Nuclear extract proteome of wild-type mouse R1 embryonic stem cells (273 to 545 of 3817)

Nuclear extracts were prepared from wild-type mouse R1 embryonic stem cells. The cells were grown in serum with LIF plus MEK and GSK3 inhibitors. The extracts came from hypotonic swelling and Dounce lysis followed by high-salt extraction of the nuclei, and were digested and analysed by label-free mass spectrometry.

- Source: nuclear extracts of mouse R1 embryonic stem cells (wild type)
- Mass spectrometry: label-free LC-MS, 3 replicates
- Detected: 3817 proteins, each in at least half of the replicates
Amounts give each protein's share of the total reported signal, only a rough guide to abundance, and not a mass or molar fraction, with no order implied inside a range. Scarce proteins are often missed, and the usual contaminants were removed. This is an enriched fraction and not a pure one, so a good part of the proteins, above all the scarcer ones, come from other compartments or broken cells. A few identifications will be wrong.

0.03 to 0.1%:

| gene | accession | annotated in |
| --- | --- | --- |
| Abcf1 | Q6P542 | cytoplasm and nucleus |
| Actb | Q3UBP6 |  |
| Actr3 | Q99JY9 | cytoplasm and cytoskeleton |
| Ahnak | E9Q616 |  |
| Aifm1 | Q9Z0X1 | mitochondrion and cytoplasm |
| Aldh18a1 | Q9Z110 | mitochondrion |
| Aldoa | P05064 | cytoplasm and myofibril |
| Ap2b1 | Q9DBG3 | cell membrane and membrane |
| Aqr | Q8CFQ3 | nucleus and nucleoplasm |
| Ash2l | E9PU93 |  |
| Atad3a | Q925I1 | mitochondrion |
| Atp2a2 | O55143 | endoplasmic reticulum and sarcoplasmic reticulum membrane |
| Bcas2 | Q9D287 | nucleus and nucleolus |
| Bod1l | E9Q6J5 | chromosome |
| Bptf | A2A654 |  |
| Brd3 | Q8K2F0 | nucleus and chromosome |
| Cand1 | Q6ZQ38 | cytoplasm and nucleus |
| Ccnb1 | P24860 | cytoplasm and nucleus |
| Cct2 | P80314 | cytoplasm |
| Cct3 | P80318 | cytoplasm |
| Cct4 | P80315 | cytoplasm and melanosome |
| Cct6a | P80317 | cytoplasm |
| Cct8 | P42932 | cytoplasm and cytoskeleton |
| Cdc73 | Q8JZM7 | nucleus |
| Cdk12 | Q14AX6 | nucleus |
| Cebpz | P53569 | nucleus |
| Cfl1 | P18760 | nucleus and cytoplasm |
| Chd8 | Q09XV5 | nucleus |
| Ckap5 | A2AGT5 | cytoplasm and cytoskeleton |
| Cltc | Q68FD5 | cytoplasmic vesicle membrane and membrane |
| Cnbp | Q3U935 |  |
| Cobl | Q5NBX1 | cell membrane and cytoplasm |
| Cpsf1 | Q9EPU4 | nucleus and nucleoplasm |
| Cpsf2 | O35218 | nucleus |
| Cpsf3 | Q9QXK7 | nucleus |
| Cpsf7 | Q8BTV2 | nucleus and cytoplasm |
| Csnk2a1 | Q60737 | nucleus |
| Cstf1 | Q99LC2 | nucleus |
| Cstf2t | Q8C7E9 | nucleus |
| Cstf3 | Q99LI7 | nucleus |
| Ctnnb1 | Q02248 | cytoplasm and nucleus |
| Ctnnbl1 | Q9CWL8 | nucleus |
| Ctnnd1 | P30999 | cell junction and adherens junction |
| Ctr9 | Q62018 | nucleus |
| Cyb5r3 | Q9DCN2 | endoplasmic reticulum and mitochondrion |
| Dazap1 | Q9JII5 | cytoplasm and nucleus |
| Ddb1 | Q3U1J4 | cytoplasm and nucleus |
| Ddx1 | Q91VR5 | nucleus and cytoplasm |
| Ddx19a | Q61655 | cytoplasm and nucleus |
| Ddx47 | Q9CWX9 | nucleus and nucleolus |
| Dis3 | Q9CSH3 | cytoplasm and nucleus |
| Dnajc8 | Q6NZB0 | nucleus |
| Dpf2 | Q61103 | nucleus and cytoplasm |
| Dpy30 | Q99LT0 | nucleus and Golgi |
| Echs1 | Q8BH95 | mitochondrion |
| Eed | Q921E6 | nucleus and chromosome |
| Eef1b | O70251 |  |
| Eef1d | P57776 | nucleus |
| Ehd1 | Q9WVK4 | recycling endosome membrane and early endosome membrane |
| Eif2s1 | Q6ZWX6 | cytoplasm and stress granule |
| Eif2s2 | Q99L45 | cytoplasm and cytosol |
| Eif5b | Q05D44 | cytoplasm |
| Eno1 | P17182 | cytoplasm and cell membrane |
| Ep300 | B2RWS6 | cytoplasm and nucleus |
| Ep400 | Q8CHI8 | nucleus |
| Ewsr1 | Q61545 | nucleus and cytoplasm |
| Ezh2 | Q61188 | nucleus and chromosome |
| Fen1 | P39749 | nucleus and nucleolus |
| Fip1l1 | Q9D824 | nucleus |
| Flna | Q8BTM8 | cytoplasm and cell cortex |
| Flnb | Q80X90 | cytoplasm and cell cortex |
| Gatad2b | Q8VHR5 | nucleus and chromosome |
| Glg1 | Q61543 | cell membrane and Golgi |
| Glud1 | P26443 | mitochondrion and endoplasmic reticulum |
| Glyr1 | Q922P9 | nucleus and chromosome |
| Got2 | P05202 | mitochondrion and cell membrane |
| Gpd2 | Q64521 | mitochondrion |
| Gtf3c1 | Q8K284 | nucleus |
| Gtf3c4 | Q8BMQ2 | nucleus |
| H2bc4/H2bc18/H2bc9/… | Q6ZWY9 | nucleus and chromosome |
| H4c1 | P62806 | nucleus and chromosome |
| Hadha | Q8BMS1 | mitochondrion |
| Hdgf | P51859 | nucleus and cytoplasm |
| Heatr1 | G3X9B1 |  |
| Hist1h2ap/Hist1h2ao/Hist1h2an/… | C0HKE9 | nucleus and chromosome |
| Hmga1 | P17095 | nucleus and chromosome |
| Hnrnpdl | D3YTQ3 |  |
| Hnrnpll | Q921F4 |  |
| Hnrnpul2 | Q00PI9 | nucleus |
| Hsp90aa1 | P07901 | nucleus and cytoplasm |
| Hspe1 | Q64433 | mitochondrion |
| Igf2bp1 | O88477 | nucleus and cytoplasm |
| Ik | Q9Z1M8 | nucleus and nucleoplasm |
| Ints3 | Q7TPD0 | nucleus and cytoplasm |
| Ints4 | Q8CIM8 | nucleus and cytoplasm |
| Iqgap1 | Q9JKF1 | cell membrane and nucleus |
| Irf2bpl | Q8K3X4 | nucleus |
| Jarid2 | Q62315 | nucleus |
| Jmjd1c | Q69ZK6 | nucleus |
| Kif2c | Q922S8 | cytoplasm and cytoskeleton |
| Kif4 | P33174 | nucleus and chromosome |
| Kmt2b | O08550 | nucleus |
| L1td1 | Q587J6 |  |
| Las1l | A2BE28 | nucleus and nucleolus |
| Lrrc59 | Q922Q8 | microsome membrane and endoplasmic reticulum |
| Macf1 | Q9QXZ0 | cytoplasm and cytoskeleton |
| Mad1l1 | Q9WTX8 | nucleus and chromosome |
| Manf | Q9CXI5 | secreted and endoplasmic reticulum |
| Map4 | P27546 | cytoplasm and cytoskeleton |
| Mbd3 | Q9Z2D8 | nucleus and chromosome |
| Mga | A2AWL7 | nucleus |
| Morc3 | F7BJB9 | nucleus and nucleoplasm |
| Morf4l1 | P60762 | nucleus |
| Mta1 | F8WHY8 |  |
| Mtrex | Q9CZU3 | nucleus and nucleoplasm |
| Myef2 | A2ATP6 |  |
| Nip7 | Q9CXK8 | nucleus and nucleolus |
| Nol8 | Q3UHX0 | nucleus and nucleolus |
| Nol9 | Q3TZX8 | nucleus and nucleolus |
| Npm3 | Q9CPP0 | nucleus and nucleolus |
| Nup107 | Q8BH74 | nucleus and nuclear pore complex |
| Nup133 | Q8R0G9 | nucleus and nuclear pore complex |
| Nup188 | Q6ZQH8 | nucleus and nuclear pore complex |
| Nup210 | Q9QY81 | nucleus and nuclear pore complex |
| Nup50 | Q9JIH2 | nucleus and nuclear pore complex |
| Nup54 | Q8BTS4 | nucleus and nuclear pore complex |
| Nup62 | Q63850 | nucleus and nuclear pore complex |
| Nup85 | Q8R480 | nucleus and nuclear pore complex |
| Nxf1 | Q99JX7 | nucleus and nucleoplasm |
| Orc1 | Q9Z1N2 | nucleus |
| Orc3 | Q9JK30 | nucleus and chromosome |
| P4hb | P09103 | endoplasmic reticulum and melanosome |
| Pa2g4 | P50580 | cytoplasm and nucleus |
| Pabpc1 | P29341 | cytoplasm and stress granule |
| Pabpn1 | Q8CCS6 | cytoplasm and nucleus |
| Pak1ip1 | Q9DCE5 | nucleus and nucleolus |
| Pbrm1 | Q8BSQ9 | nucleus |
| Pds5b | Q4VA53 | nucleus |
| Phf3 | B2RQG2 |  |
| Phf5a | P83870 | nucleus |
| Pin1 | Q9QUR7 | nucleus and cytoplasm |
| Plrg1 | Q922V4 | nucleus |
| Pnkp | Q9JLV6 | nucleus |
| Pnn | O35691 | nucleus and cell junction |
| Poldip3 | Q8BG81 | nucleus and cytoplasm |
| Polr1a | O35134 | nucleus and nucleolus |
| Polr2a | P08775 | nucleus and cytoplasm |
| Polr2b | Q8CFI7 | nucleus |
| Pop1 | Q9D4G5 |  |
| Ppp1r10 | Q80W00 | nucleus and chromosome |
| Ppp1r8 | Q8R3G1 | nucleus |
| Ppp2r1a | Q76MZ3 | cytoplasm and nucleus |
| Ppwd1 | Q8CEC6 | nucleus |
| Prc1 | G3UWQ7 |  |
| Prpf3 | Q922U1 | nucleus |
| Prpf31 | Q8CCF0 | nucleus and cajal body |
| Prpf4 | Q9DAW6 | nucleus |
| Pycr2 | Q922Q4 | cytoplasm and mitochondrion |
| Rab7a | P51150 | cytoplasmic vesicle and phagosome membrane |
| Rack1 | P68040 | cell membrane and cytoplasm |
| Rad50 | P70388 | nucleus and chromosome |
| Rae1 | Q8C570 | cytoplasm and nucleus |
| Raly | Q64012 | nucleus |
| Raver1 | Q9CW46 | nucleus and cytoplasm |
| Rbbp7 | Q60973 | nucleus |
| Rbm10 | Q99KG3 | nucleus |
| Rbm15 | Q0VBL3 | nucleus and nucleoplasm |
| Rbm17 | Q8JZX4 | nucleus |
| Rbm27 | Q5SFM8 | cytoplasm and nucleus |
| Rfc1 | P35601 | nucleus |
| Rfc2 | Q9WUK4 | nucleus |
| Rfc3 | Q8R323 | nucleus |
| Rfc4 | Q99J62 | nucleus |
| Rfc5 | Q9D0F6 | nucleus |
| Rnf2 | Q9CQJ4 | nucleus and cytoplasm |
| Rnps1 | Q99M28 | nucleus and cytoplasm |
| Rpl10a | P53026 | cytoplasm |
| Rpl12 | P35979 | cytoplasm |
| Rpl13 | P47963 | cytoplasm |
| Rpl15 | Q9CZM2 | cytoplasm |
| Rpl18 | P35980 | cytoplasm and cytosol |
| Rpl23 | P62830 | cytoplasm |
| Rpl23a | P62751 | cytoplasm and nucleus |
| Rpl30 | P62889 | cytoplasm |
| Rpl5 | P47962 | cytoplasm and nucleus |
| Rpl6 | P47911 | cytoplasm and cytosol |
| Rpl7 | P14148 | cytoplasm |
| Rplp0 | P14869 | nucleus and cytoplasm |
| Rplp2 | P99027 |  |
| Rpn2 | Q9DBG6 | endoplasmic reticulum |
| Rps11 | P62281 | cytoplasm and nucleus |
| Rps13 | P62301 | cytoplasm and nucleus |
| Rps27a | P62983 | cytoplasm and nucleus |
| Rps3 | P62908 | cytoplasm and nucleus |
| Rps3a | P97351 | cytoplasm and nucleus |
| Rps4x | P62702 | cytoplasm and nucleus |
| Rps6 | P62754 | cytoplasm and nucleus |
| Rps7 | P62082 | cytoplasm and cytoskeleton |
| Rps8 | P62242 | cytoplasm and membrane |
| Rps9 | Q6ZWN5 | cytoplasm and nucleus |
| Rpsa | P14206 | cell membrane and cytoplasm |
| Rrp9 | Q91WM3 | nucleus and nucleolus |
| Rsl1d1 | Q8BVY0 | nucleus and nucleolus |
| Rtcb | Q99LF4 | nucleus and cytoplasm |
| Safb | D3YXK2 | nucleus |
| Safb2 | Q80YR5 | cytoplasm and nucleus |
| Sall1 | Q9ER74 | nucleus |
| Sap130 | Q8BIH0 | nucleus |
| Sap18 | O55128 | nucleus and cytoplasm |
| Sart1 | Q9Z315 | nucleus |
| Seh1l | Q8R2U0 | chromosome and centromere |
| Senp3 | Q9EP97 | nucleus and nucleolus |
| Septin11 | Q8C1B7 | cytoplasm and cytoskeleton |
| Septin2 | P42208 | cytoplasm and cytoskeleton |
| Septin7 | E9Q1G8 |  |
| Serbp1 | Q9CY58 | cytoplasm and nucleus |
| Set | Q9EQU5 | cytoplasm and cytosol |
| Sf3a2 | Q62203 | nucleus |
| Slc25a3 | Q8VEM8 | mitochondrion |
| Slc3a2 | P10852 | apical cell membrane and cell membrane |
| Sltm | Q8CH25 | nucleus |
| Smarcb1 | Q9Z0H3 | nucleus |
| Smarce1 | O54941 | nucleus |
| Smc4 | Q8CG47 | nucleus and cytoplasm |
| Smpd4 | Q6ZPR5 | endoplasmic reticulum and Golgi |
| Snd1 | Q78PY7 | cytoplasm and nucleus |
| Snrpc | Q62241 | nucleus |
| Snrpe | P62305 | cytoplasm and cytosol |
| Snrpf | P62307 | cytoplasm and cytosol |
| Snrpg | P62309 | cytoplasm and cytosol |
| Snw1 | Q9CSN1 | nucleus |
| Son | Q9QX47 | nucleus |
| Srbd1 | Q497V5 |  |
| Srsf11 | F6RDI8 |  |
| Srsf5 | O35326 | nucleus |
| Ssrp1 | Q08943 | nucleus and chromosome |
| Sub1 | P11031 | nucleus |
| Sumo1 | P63166 | nucleus and cytoplasm |
| Supt5h | O55201 | nucleus |
| Suz12 | Q80U70 | nucleus and chromosome |
| Tcea1 | P10711 | nucleus |
| Tcp1 | P11983 | cytoplasm and cytosol |
| Tdh | Q8K3F7 | mitochondrion |
| Tet1 | Q3URK3 | nucleus and chromosome |
| Tex10 | Q3URQ0 | nucleus and nucleolus |
| Thoc1 | Q8R3N6 | nucleus and nucleoplasm |
| Thoc2 | B1AZI6 | nucleus and cytoplasm |
| Top2b | Q64511 | nucleus and nucleolus |
| Tp53bp1 | P70399 | nucleus and chromosome |
| Tra2b | P62996 | nucleus |
| Uqcrc2 | Q9DB77 | mitochondrion |
| Urb2 | B9EKU4 |  |
| Usp39 | Q3TIX9 | nucleus |
| Usp7 | Q6A4J8 | nucleus and cytoplasm |
| Vcp | Q01853 | cytoplasm and cytosol |
| Vdac1 | Q60932 | mitochondrion and cell membrane |
| Virma | A2AIV2 | nucleus and nucleoplasm |
| Wapl | Q65Z40 | nucleus and chromosome |
| Wdr18 | Q4VBE8 | nucleus and nucleolus |
| Wdr33 | Q8K4P0 | nucleus |
| Wdr82 | Q8BFQ4 | nucleus and chromosome |
| Xab2 | Q9DCD2 | nucleus |
| Xrcc1 | Q60596 | nucleus and chromosome |
| Xrn2 | Q9DBR1 | nucleus and nucleolus |
| Ylpm1 | Q9R0I7 | nucleus |
| Ywhae | P62259 | nucleus and cytoplasm |
| Yy1 | Q00899 | nucleus and cytoplasm |
| Zc3h11a | Q6NZF1 | nucleus |
| Zc3h18 | Q0P678 | nucleus |
| Zfr | O88532 | nucleus and cytoplasm |
| Zmym2 | Q9CU65 | nucleus |
| Znf207 | Q9JMD0 | nucleus and chromosome |
| Zscan21 | Q07231 | nucleus |